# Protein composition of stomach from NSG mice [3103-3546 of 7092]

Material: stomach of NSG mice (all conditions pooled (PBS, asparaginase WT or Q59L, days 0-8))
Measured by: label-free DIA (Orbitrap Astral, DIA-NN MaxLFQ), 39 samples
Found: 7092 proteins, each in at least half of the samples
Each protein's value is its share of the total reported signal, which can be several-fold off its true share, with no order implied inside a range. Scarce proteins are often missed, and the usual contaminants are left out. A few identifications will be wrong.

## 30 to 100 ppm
A1cf [Q5YD48]; Abcc3 [B2RX12]; Abcf3 [Q8K268]; Ace [P09470]; Acot4 [Q8BWN8]; Acox2 [Q9QXD1]; Aifm2 [Q8BUE4]; Akap8 [Q9DBR0]; Akr1b7 [P21300]; Akt1 [P31750]; Akt2 [Q60823]; Alg9 [Q8VDI9].
Ank1 [Q02357]; Ano6 [Q6P9J9]; Antkmt [Q501J2]; Anxa8 [O35640]; Ap3s2 [Q8BSZ2]; Aqr [Q8CFQ3]; Arhgap5 [P97393]; Arhgef12 [Q8R4H2]; Arid1a [A2BH40]; Arid2 [E9Q7E2]; Arih1 [Q9Z1K5]; Armc6 [Q8BNU0].
Armh3 [Q6PD19]; As3mt [Q91WU5]; Ascc1 [Q9D8Z1]; Atl2 [Q6PA06]; Atp10d [Q8K2X1]; Atp6v1g1 [Q9CR51]; Atp8a1 [P70704]; Atp9a [O70228]; Bacc1 [Q9DCT6]; Bag1 [Q60739]; Baz1b [Q9Z277]; Birc6 [O88738].
Borcs5 [Q9D920]; Bpifb9a [Q80XI7]; C1galt1c1 [Q9JMG2]; C1qb [P14106]; Capn13 [Q3UW68]; Capn5 [O08688]; Capn8 [Q91VA3]; Carmil1 [Q6EDY6]; Casp8 [O89110]; Ccdc47 [Q9D024]; Ccdc85c [E9Q6B2]; Ccdc91 [Q9D8L5].
Ccz1 [Q8C1Y8]; Cd82 [P40237]; Cd9 [P40240]; Cdc42bpg [Q80UW5]; Cdc5l [Q6A068]; Cds1 [P98191]; Chil4 [Q91Z98]; Clca1 [Q9D7Z6]; Clcn3 [P51791]; Cnpy4 [Q8BQ47]; Cog1 [Q9Z160]; Cog2 [Q921L5].
Cog3 [Q8CI04]; Cog5 [Q8C0L8]; Commd3 [Q63829]; Commd5 [Q8R395]; Commd7 [Q8BG94]; Cpeb4 [Q7TN98]; Cr1l [Q64735]; Crmp1 [P97427]; Crocc [Q8CJ40]; Cst6 [Q9D1B1]; Ctdp1 [Q7TSG2]; Ctr9 [Q62018].
Cyp2j5 [O54749]; Cyp3a13 [Q64464]; Cyria [Q8BHZ0]; Cysrt1 [Q9D1E4]; Dapk3 [O54784]; Dars2 [Q8BIP0]; Dcaf11 [Q91VU6]; Dcaf8 [Q8N7N5]; Dcun1d1 [Q9QZ73]; Ddrgk1 [Q80WW9]; Decr2 [Q9WV68]; Degs1 [O09005].
Dennd4c [A6H8H2]; Dis3 [Q9CSH3]; Dnah5 [Q8VHE6]; Dpep1 [P31428]; Dpp8 [Q80YA7]; Dpysl5 [Q9EQF6]; Dtymk [P97930]; Edc3 [Q8K2D3]; Ehhadh [Q9DBM2]; Eif2ak2 [Q03963]; Elmod2 [Q8BGF6]; Elp1 [Q7TT37].
Endou [Q3V188]; Epb41l3 [Q9WV92]; Epb41l5 [Q8BGS1]; Ephb3 [P54754]; Epn3 [Q91W69]; Esam [Q925F2]; Exoc1 [Q8R3S6]; Exoc8 [Q6PGF7]; F3 [P20352]; Fam91a1 [Q3UVG3]; Fars2 [Q99M01]; Fau [P62862].
Fer [P70451]; Fer1l6 [E0CZ42]; Fermt1 [P59113]; Fkbp15 [Q6P9Q6]; Fkbp7 [O54998]; Fntb [Q8K2I1]; Focad [A2AKG8]; Frmd8 [Q3UFK8]; Fryl [F8VQ05]; Ftl1 [P29391]; Fxn [O35943]; Gabarapl2 [P60521].
Galnt1 [O08912]; Gatad2b [Q8VHR5]; Gcc1 [Q9D4H2]; Gcnt3 [Q5JCT0]; Get4 [Q9D1H7]; Gfer [P56213]; Gfm2 [Q8R2Q4]; Git1 [Q68FF6]; Gkn3 [Q9D0T7]; Gng10 [Q9CXP8]; Gpaa1 [Q9WTK3]; Gpc4 [P51655].
Gpkow [Q56A08]; Gpr107 [Q8BUV8]; Gpx7 [Q99LJ6]; Gsk3a [Q2NL51]; Gtf3c4 [Q8BMQ2]; Gulp1 [Q8K2A1]; Gusb [P12265]; Hddc2 [Q3SXD3]; Heatr1 [G3X9B1]; Heatr6 [Q6P1G0]; Hectd1 [Q69ZR2]; Hmga1 [P17095].
Hmga2 [P52927]; Hs1bp3 [Q3TC93]; Hsd17b2 [P51658]; Hypk [Q9CR41]; Ifi204 [P0DOV2]; Ifih1 [Q8R5F7]; Igf2bp2 [Q5SF07]; Ikbkg [O88522]; Ilvbl [Q8BU33]; Impdh1 [P50096]; Inpp1 [P49442]; Inpp4a [Q9EPW0].
Inppl1 [Q6P549]; Irf2bpl [Q8K3X4]; Itfg1 [Q99KW9]; Itgb3 [O54890]; Itprid2 [Q922B9]; Itsn1 [Q9Z0R4]; Jam3 [Q9D8B7]; Kank1 [E9Q238]; Katnb1 [Q8BG40]; Keap1 [Q9Z2X8]; Kif2a [P28740]; Lama3 [Q61789].
Lancl2 [Q9JJK2]; Larp4 [Q8BWW4]; Larp7 [Q05CL8]; Lmcd1 [Q8VEE1]; Lnpk [Q7TQ95]; Lpcat4 [Q6NVG1]; Lrpap1 [P55302]; Lrrc8a [Q80WG5]; Luzp1 [Q8R4U7]; Lztfl1 [Q9JHQ5]; Maea [Q4VC33]; Man2b1 [O09159].
Map1b [P14873]; Mapkapk2 [P49138]; Mat2b [Q99LB6]; Mcur1 [Q9CXD6]; Miga2 [Q8BK03]; Mipep [A6H611]; Mlkl [Q9D2Y4]; Mpp7 [Q8BVD5]; Mpzl2 [O70255]; Mroh1 [E0CZ22]; Mrpl10 [Q3TBW2]; Mrpl14 [Q9D1I6].
Mrpl21 [Q9D1N9]; Mrpl4 [Q9DCU6]; Mrps17 [Q9CQE3]; Mrps2 [Q924T2]; Mrps34 [Q9JIK9]; Mrps7 [Q80X85]; Mrps9 [Q9D7N3]; Msmo1 [Q9CRA4]; Mtif2 [Q91YJ5]; Mtres1 [Q9CQF4]; Mustn1 [Q99JI1]; Myo10 [F8VQB6].
Myo5b [P21271]; Naa20 [P61600]; Nadk2 [Q8C5H8]; Nae1 [Q8VBW6]; Nasp [Q99MD9]; Nbeal2 [Q6ZQA0]; Ndufaf1 [Q9CWX2]; Necap1 [Q9CR95]; Necap2 [Q9D1J1]; Nfix [P70257]; Nhlrc1 [Q8BR37]; Nhsl3 [A2A7S8].
Nrp2 [O35375]; Nudt14 [Q9D142]; Nudt16l1 [Q8VHN8]; Nudt8 [Q9CR24]; Nudt9 [Q8BVU5]; Nup107 [Q8BH74]; Nup214 [Q80U93]; Nup43 [P59235]; Nup50 [Q9JIH2]; Nup58 [Q8R332]; Nup62 [Q63850]; Oas1a [P11928].
Odr4 [Q4PJX1]; Ogdhl [B2RXT3]; Osbpl2 [Q8BX94]; Osbpl9 [A2A8Z1]; Oxld1 [Q9CR10]; Oxnad1 [Q8VE38]; Pafah1b3 [Q61205]; Pak1 [O88643]; Pard3 [Q99NH2]; Pars2 [Q8CFI5]; Pcdhga11 [Q91XY8]; Pcmtd1 [P59913].
Pcnt [P48725]; Pfdn5 [Q9WU28]; Pgam5 [Q8BX10]; Pggt1b [Q8BUY9]; Pgs1 [Q8BHF7]; Phldb1 [Q6PDH0]; Phldb2 [Q8K1N2]; Phyhd1 [Q9DB26]; Pih1d1 [Q9CQJ2]; Pin4 [Q9CWW6]; Pkn1 [P70268]; Plaat3 [Q8R3U1].
Plcb4 [Q91UZ1]; Plod3 [Q9R0E1]; Plxdc2 [Q9DC11]; Ppfia1 [B2RXQ2]; Ppox [P51175]; Ppp4c [P97470]; Pptc7 [Q6NVE9]; Prkar2b [P31324]; Prkra [Q9WTX2]; Prnp [P04925]; Prpf3 [Q922U1]; Prpf40a [Q9R1C7].
Prrc2c [Q3TLH4]; Prss2 [P07146]; Psme3ip1 [Q91WE2]; Psmg2 [Q9EST4]; Psph [Q99LS3]; Ptk7 [Q8BKG3]; Ptpn23 [Q6PB44]; Purb [O35295]; Pus7 [Q91VU7]; Pycr3 [Q9DCC4]; Uncharacterized protein FLJ45252 homolog (Q6PIU9); Protein C19orf12 homolog (Q8WUR0).
Qki [Q9QYS9]; Rab22a [P35285]; Rab4a [P56371]; Rabac1 [Q9Z0S9]; Rap1gap2 [Q5SVL6]; Rasip1 [Q3U0S6]; Rbfox1 [Q9JJ43]; Rbm26 [Q6NZN0]; Rbm34 [Q8C5L7]; Rbp7 [Q9EPC5]; Rcor1 [Q8CFE3]; Reep6 [Q9JM62].
Retsat [Q64FW2]; Rfk [Q8CFV9]; Rflnb [Q5SVD0]; Rgs7 [O54829]; Rheb [Q921J2]; Rmdn2 [Q8BSE0]; Rpa2 [Q62193]; Rpa3 [Q9CQ71]; Rpl22l1 [Q9D7S7]; Rpl37a [P61514]; Rprd1b [Q9CSU0]; Rtf1 [A2AQ19].
Rufy3 [Q9D394]; Safb2 [Q80YR5]; Scamp1 [Q8K021]; Sco2 [Q8VCL2]; Scrn2 [Q8VCA8]; Scrn3 [Q3TMH2]; Scyl2 [Q8CFE4]; Sdf4 [Q61112]; Sec61g [P60060]; Seh1l [Q8R2U0]; Selenof [Q9ERR7]; Selenos [Q9BCZ4].
Septin4 [P28661]; Septin5 [Q9Z2Q6]; Serhl [Q9EPB5]; Serpina1d [Q00897]; Serpind1 [P49182]; Sfxn2 [Q925N2]; Shc1 [P98083]; Shpk [Q9D5J6]; Shroom3 [Q9QXN0]; Sik3 [Q6P4S6]; Sil1 [Q9EPK6]; Slc1a5 [P51912].
Slc30a9 [Q5IRJ6]; Slc35a3 [Q8R1T4]; Slc35b2 [Q91ZN5]; Slc38a3 [Q9DCP2]; Smad2 [Q62432]; Smap1 [Q91VZ6]; Smap2 [Q7TN29]; Smarcb1 [Q9Z0H3]; Smarce1 [O54941]; Smpd1 [Q04519]; Smpd3 [Q9JJY3]; Snta1 [Q61234].
Sort1 [Q6PHU5]; Spart [Q8R1X6]; Speg [Q62407]; Srp14 [P16254]; Srpk2 [O54781]; Ssu72 [Q9CY97]; Stab1 [Q8R4Y4]; Stau1 [Q9Z108]; Stk10 [O55098]; Stx12 [Q9ER00]; Stxbp6 [Q8R3T5]; Syap1 [Q9D5V6].
Syne2 [Q6ZWQ0]; Synj1 [Q8CHC4]; Sytl2 [Q99N50]; Tacc1 [Q6Y685]; Tacc2 [Q9JJG0]; Tacstd2 [Q8BGV3]; Taok3 [Q8BYC6]; Tap1 [P21958]; Tbc1d10b [Q8BHL3]; Tbc1d8b [A3KGB4]; Tbl1x [Q9QXE7]; Tbl2 [Q9R099].
Thbs1 [P35441]; Them5 [Q9CQJ0]; Timm10 [P62073]; Timm23 [Q9WTQ8]; Tjp3 [Q9QXY1]; Tkfc [Q8VC30]; Tle3 [Q08122]; Tmcc3 [Q8R310]; Tmem223 [Q9CQE2]; Tmem62 [Q8BXJ9]; Tmf1 [B9EKI3]; Tomm34 [Q9CYG7].
Tomm40l [Q9CZR3]; Tp53bp1 [P70399]; Tram1 [Q91V04]; Trappc11 [B2RXC1]; Trappc12 [Q8K2L8]; Trappc5 [Q9CQA1]; Triap1 [Q9D8Z2]; Ttc39a [A2ACP1]; Tuba8 [Q9JJZ2]; Twf2 [Q9Z0P5]; U2af1 [Q9D883]; Ubac2 [Q8R1K1].
Ube2e2 [Q91W82]; Ube2j1 [Q9JJZ4]; Ube2q1 [Q7TSS2]; Ube2z [Q3UE37]; Ubr1 [O70481]; Uck1 [P52623]; Uckl1 [Q91YL3]; Ufd1 [P70362]; Unc119b [Q8C4B4]; Upp1 [P52624]; Usp24 [B1AY13]; Usp39 [Q3TIX9].
Usp8 [Q80U87]; Vars2 [Q3U2A8]; Vat1l [Q80TB8]; Vip [P32648]; Vps13a [Q5H8C4]; Vps33b [P59016]; Vps37c [Q8R105]; Vps45 [P97390]; Vps50 [Q8CI71]; Vwf [Q8CIZ8]; Washc2 [Q6PGL7]; Wbp11 [Q923D5].
Wdr13 [Q91V09]; Wdr37 [Q8CBE3]; Wdr45b [Q9CR39]; Wdr77 [Q99J09]; Wipf2 [Q6PEV3]; Wipi1 [Q8R3E3]; Wipi2 [Q80W47]; Xpo5 [Q924C1]; Ybx1 [P62960]; Zc3hav1 [Q3UPF5]; Zcchc8 [Q9CYA6]; Zmpste24 [Q80W54].
Znf638 [Q61464]; Zyg11b [Q3UFS0].

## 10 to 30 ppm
Ank2 [Q8C8R3]; C8b [Q8BH35]; Cbx5 [Q61686]; Cdk2 [P97377]; Cox20 [Q9D7J4]; Dusp23 [Q6NT99]; Fen1 [P39749]; Fth1 [P09528]; Hbs1l [Q69ZS7]; Ipo4 [Q8VI75]; Ivns1abp [Q920Q8]; Lemd3 [Q9WU40]; Limd1 [Q9QXD8]; Man2b2 [O54782]; Mrpl1 [Q99N96]; Mrpl37 [Q921S7]; Pik3r1 [P26450]; Rnf14 [Q9JI90]; Rngtt [O55236]; Stx4 [P70452]; Thoc5 [Q8BKT7]; Uqcc2 [Q9CQY6].